**SHP2-TurboID proximity labeling in SHP2-knockout human HEK293 cells: allosteric inhibitor TNO155 versus untreated**

Wild-type SHP2, a tyrosine phosphatase that activates Ras/MAPK signaling, was fused at its C-terminus to the biotin ligase TurboID and expressed in HEK293 cells lacking endogenous SHP2. After a 10-minute pulse of biotin without EGF, biotinylated proteins near the fusion were captured on streptavidin beads and identified by label-free mass spectrometry. Some cells were first treated for 4 hours with TNO155, a clinical allosteric inhibitor that binds between the C-SH2 and phosphatase domains and locks SHP2 in its auto-inhibited conformation.

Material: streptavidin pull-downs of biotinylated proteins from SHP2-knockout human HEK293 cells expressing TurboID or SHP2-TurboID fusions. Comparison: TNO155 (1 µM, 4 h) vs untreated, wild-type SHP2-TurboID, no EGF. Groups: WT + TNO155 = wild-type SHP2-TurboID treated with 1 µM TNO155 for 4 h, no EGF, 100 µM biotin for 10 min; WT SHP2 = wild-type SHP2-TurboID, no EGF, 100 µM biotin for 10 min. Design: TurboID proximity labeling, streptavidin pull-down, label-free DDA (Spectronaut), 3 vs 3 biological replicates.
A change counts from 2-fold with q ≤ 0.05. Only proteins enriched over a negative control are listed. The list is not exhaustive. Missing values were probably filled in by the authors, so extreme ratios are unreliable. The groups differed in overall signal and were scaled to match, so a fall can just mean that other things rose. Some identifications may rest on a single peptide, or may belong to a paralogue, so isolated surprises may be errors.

Of 4767 proteins compared, 1 was higher and 9 lower in “WT + TNO155” than in “WT SHP2”.

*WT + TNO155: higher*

| Gene name | Protein name | Fold change | Same direction in |
| --- | --- | --- | --- |
| CYB5B | Cytochrome b5 type B | 8.7x | 3/3 |

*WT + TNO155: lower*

| Symbol | Name | Fold change | Same direction in |
| --- | --- | --- | --- |
| AGTRAP | Type-1 angiotensin II receptor-associated protein | 10000x | 3/3 |
| UBL5 | Ubiquitin-like protein 5 | 2500x | 3/3 |
| CDK5RAP1 | Mitochondrial tRNA methylthiotransferase CDK5RAP1 | 540x | 3/3 |
| ESCO2 | N-acetyltransferase ESCO2 | 420x | 3/3 |
| TOP3A | DNA topoisomerase 3-alpha | 350x | 3/3 |
| C17orf75 | Protein Njmu-R1 | 340x | 3/3 |
| HACE1 | E3 ubiquitin-protein ligase HACE1 | 330x | 3/3 |
| ZMYM1 | Zinc finger MYM-type protein 1 | 310x | 3/3 |
| PRIM1 | DNA primase small subunit | 170x | 3/3 |

Nearly all proteins that differ are less labeled with the inhibitor, including the spliceosome component UBL5 and the mitochondrial tRNA methylthiotransferase CDK5RAP1, in keeping with auto-inhibited SHP2 engaging fewer partners. The largest fold changes come from proteins that fall to near the detection limit in treated samples, so their size signals loss of detection rather than a precise ratio. Part of the fusion is cleaved in cells, so some labeling comes from free TurboID.